Homo sapiens TBC1D8 (TBC1 domain family member 8) [O95759]

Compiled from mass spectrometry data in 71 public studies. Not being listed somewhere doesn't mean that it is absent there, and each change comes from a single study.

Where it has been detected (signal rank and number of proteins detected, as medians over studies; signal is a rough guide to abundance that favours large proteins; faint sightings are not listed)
- mature monocyte-derived dendritic cells (Homo sapiens with human herpesvirus 1); #1500 of 3800 (1 study)
- monocyte-derived mature dendritic cells (Homo sapiens with Human alphaherpesvirus 1); #1900 of 3900 (1 study)
- mature monocyte-derived dendritic cells; #2100 of 3800 (1 study)
- monocyte-derived mature dendritic cells; #2200 of 3900 (1 study)
- THP-1 macrophages (Homo sapiens with Vaccinia virus); #3000 of 7200 (1 study)
- iPSC-derived microglia; #2900 of 6700 (2 studies, 2800 to 3000)
- THP-1 macrophages; #3000 of 7100 (1 study)
- monocyte-derived mature dendritic cells (Homo sapiens with Human alphaherpesvirus 2); #2300 of 3900 (1 study)
- NCI-H1568 cells; #3200 of 7200 (1 study)
- pericytes; #3200 of 6500 (1 study)
- Mast97 cells; #3800 of 8700 (1 study)
- sperm; #3500 of 6800 (2 studies, 2300 to 4600)
- intermediate monocytes; #2800 of 4100 (1 study)
- microglia; #3800 of 7200 (1 study)
- pericytes (Homo sapiens with Human immunodeficiency virus 1 with Severe acute respiratory syndrome coronavirus 2); #3700 of 6500 (1 study)
- AsPC-1 cells; #3800 of 6700 (1 study)
- pericytes (Homo sapiens with Severe acute respiratory syndrome coronavirus 2); #3700 of 6500 (1 study)
- organotypic epidermis; #3800 of 6700 (1 study)
- dermal microvascular endothelial cells; #3800 of 6500 (1 study)
- Panc 10.05 cells; #3500 of 5500 (1 study)
- Calu-3 cells; #4100 of 7400 (1 study)
- blood neutrophils; #3500 of 5000 (1 study)
- pancreatic cancer cells; #3900 of 6300 (1 study)
- KCNR cells; #4700 of 8700 (1 study)
- HFFF-TERT fibroblasts; #3800 of 5700 (1 study)
- MAST109 cells; #4800 of 8700 (1 study)
- Huh7 cells; #5400 of 11000 (1 study)
- liver sinusoidal endothelial cells; #4300 of 6800 (1 study)
- pancreatic tumor; #4600 of 7600 (1 study)
- A375 cells; #5000 of 9000 (1 study)
- MDA-MB-231 cells; #5200 of 9500 (2 studies, 5000 to 5300)
- Calu-3 cells (Homo sapiens with Severe acute respiratory syndrome coronavirus 2); #4600 of 7400 (1 study)
- germinal vesicle oocytes; #4200 of 6000 (1 study)
- A549 cells; #4600 of 7400 (7 studies, 1900 to 5200)
- placenta barrier model; #4800 of 7200 (1 study)
- lung endothelial cells; #5200 of 8500 (1 study)
- cultured breast cell line; #4700 of 6900 (1 study)
- PC-3 cells; #4900 of 7600 (3 studies, 4400 to 5100)
- SH-SY5Y cells; #5400 of 9000 (2 studies, 4600 to 6200)
- Caco-2 cells; #4900 of 7400 (1 study)
- Caco-2 cells (Homo sapiens with Severe acute respiratory syndrome coronavirus 2); #5000 of 7400 (1 study)
- embryonic stem cells; #5500 of 8900 (1 study)
- HT-29 cells; #5100 of 7500 (1 study)
- PANC-1 cells; #5200 of 7800 (3 studies, 4300 to 5500)
- embryoid bodies; #5600 of 8900 (1 study)
- LM2 cells; #5100 of 7400 (1 study)
- blood outgrowth endothelial cells; #5500 of 8300 (1 study)
- liver endothelial cells; #5500 of 8400 (1 study)
- Merkel cell carcinoma xenograft tumor (Homo sapiens with Mus musculus); #6400 of 11000 (1 study)
- PSN1 cells; #5800 of 8900 (1 study)
- kidney endothelial cells; #5900 of 8500 (1 study)
- MDA-MB-468 cells; #6700 of 11000 (1 study)
- HCT116 cells; #6500 of 9900 (2 studies, 5800 to 7200)
- SK-MEL-28 cells; #7200 of 11000 (1 study)

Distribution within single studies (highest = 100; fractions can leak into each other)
- HCC1419 cells 100, HCC1143 cells 96, CAL-51 cells 94, HCC38 cells 73, down to T47D cells 27
- SUM185PE cells 100, HCC2157 cells 74, HCC1599 cells 57, BT-549 cells 56, down to HCC1937 cells 38
- Kasumi-10 cells 100, SEM cells 87, KOPN-8 cells 77, CCRF-SB cells 54, down to CCRF-CEM cells 14

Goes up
- 6 Gy irradiation (48 h) vs untreated, in PBRM1 knockout cells, in human 1BR3-hTERT immortalized fibroblasts: 2.9× (n=2)
- dexamethasone (1 µM, 48 h) vs untreated, in human A549 lung adenocarcinoma cells: 2.6× (n=4)
- osteogenic induction for 14 days vs growth medium (day 0), control shRNA cells, in human ASC/TERT1 adipose-derived mesenchymal stem cells carrying a control shRNA vector: 5.3× (n=3)
- chronic granulomatous disease vs healthy, in purified blood neutrophil granulocytes from humans: 2.7× (n=5)
- day 2 vs day 0 of neuronal differentiation, in H9 human embryonic stem cells differentiating into induced neurons by NGN2 induction: 1.4× (n=2)
- day 60 vs day 5 of maturation, wild type, in human iPSC-derived cardiomyocytes: quantified only in WT day 60 flat (n=3)
- day 17 of differentiation vs day 0, in human induced pluripotent stem cells differentiated into keratinocytes in culture: 4× (n=5)
- palbociclib (7 days) vs DMSO, in serum-containing medium, in human MDA-MB-231 breast cancer cells: 1.5× (n=2)
- PC3 prostate cancer cells vs benign RWPE-1 cells, both in MEM, in human PC3 prostate cancer cells vs human RWPE-1 benign prostate epithelial cells: 2.4× (n=3)
- day 8 vs day 0 of neuronal induction, 2D culture, in human ReNcell neural stem cells differentiated into neurons: 1.5× (n=2)

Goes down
- SARS-CoV-2 infection (24 h) vs mock, in human Calu-3 cells: 1.4× (n=3)
- covalent PIN1 inhibitor CL41 vs DMSO, in cultured human cells: 1.6× (n=2)
- covalent PIN1 inhibitor CL71 vs DMSO, in cultured human cells: 1.5× (n=2)
- STIL vs FOXJ1-negative epithelium, in laser-microdissected epithelial cells from human fallopian tube lesions and high-grade serous carcinoma: 2.2× (n=8)
- invasive carcinoma vs FOXJ1-negative epithelium, in laser-microdissected epithelial cells from human fallopian tube lesions and high-grade serous carcinoma: 1.8× (n=6)
- day 6 vs day 0 of neuronal differentiation, in H9 human embryonic stem cells differentiating into induced neurons by NGN2 induction: 1.5× (n=2)
- day 8 vs day 0 of neuronal differentiation, in H9 human embryonic stem cells differentiating into induced neurons by NGN2 induction: 1.5× (n=2)
- day 10 vs day 0 of neuronal differentiation, in H9 human embryonic stem cells differentiating into induced neurons by NGN2 induction: 1.8× (n=2)
- day 12 vs day 0 of neuronal differentiation, in H9 human embryonic stem cells differentiating into induced neurons by NGN2 induction: 2.6× (n=2)
- iPSC 201B7 vs parental dermal fibroblasts, in human induced pluripotent stem cells 201B7 vs human dermal fibroblasts HDF1388 in culture: 12× (n=3)
- passage 0 vs day 17 of differentiation, in human induced pluripotent stem cells differentiated into keratinocytes in culture: 2.3× (n=5)
- signet ring carcinoma cells vs non-cancerous epithelial cells, in laser-microdissected cells from formalin-fixed prostate tissue of a patient with signet ring cell carcinoma: 2.6× (n=3)

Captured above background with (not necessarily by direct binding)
- 3xFLAG-AMBRA1 pull-down vs 3xFLAG alone, in anti-FLAG pull-downs from human BT-12 atypical teratoid rhabdoid tumor cells: quantified only in BT12 AMBRA1 (n=5)
- 3xFLAG-AMBRA1 pull-down vs 3xFLAG alone, both with pevonedistat, in anti-FLAG pull-downs from human BT-12 atypical teratoid rhabdoid tumor cells: 2.2× (n=5)
- UXT BioID vs EGFP BioID, with FBS, in streptavidin pull-downs of BioID-labelled proteins from human Flp-In T-REx 293 cells: quantified only in UXT FBS (n=3)
- BirA-KINDLIN3 vs wild type, both with biotin, in streptavidin pull-downs from human NB4 promyelocytic leukemia cells differentiated with ATRA for 7 days: quantified only in BirA-KINDLIN3 + biotin (n=3)
- BirA-KINDLIN3 vs wild type, both without added biotin, in streptavidin pull-downs from human NB4 promyelocytic leukemia cells differentiated with ATRA for 7 days: 8.3× (n=3)
- BirA*-KRasG12V pull-down vs BirA* alone, cells on plastic dishes, in streptavidin pull-downs from a human pancreatic cell line (KP4, Suit-2 or h6c7) expressing BirA* constructs: 14× (n=3)

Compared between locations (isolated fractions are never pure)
- milk fat globule membrane fraction vs intact milk fat globules, in washed milk fat globules from human breast milk: 7.4× higher (n=12)
- FOXJ1-positive vs FOXJ1-negative epithelium, in laser-microdissected epithelial cells from human fallopian tube lesions and high-grade serous carcinoma: 1.8× higher (n=25)

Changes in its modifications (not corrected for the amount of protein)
- S1036 phosphorylation (O95759): cisplatin for 24 h vs untreated, V5-CT45 cells, in human OVCAR5 ovarian cancer cells: quantified only in CT45 untreated (n=4)
- S1054 phosphorylation (O95759): 10% serum (10 min) vs untreated, in human DLD-1 cells: 8.7× lower (n=4)
- S1054 phosphorylation (O95759): vvDD-IL2 vaccinia virus infection vs mock, in human PANC-1 pancreatic carcinoma cells: 1.3× higher (n=4)
- S464 phosphorylation (O95759): 10% serum (10 min) vs untreated, in human cardiac myocytes (HCM) in culture: 2.4× higher (n=4)
- T455 phosphorylation (O95759): 10% serum (10 min) vs untreated, in human cardiac myocytes (HCM) in culture: 3.6× higher (n=4)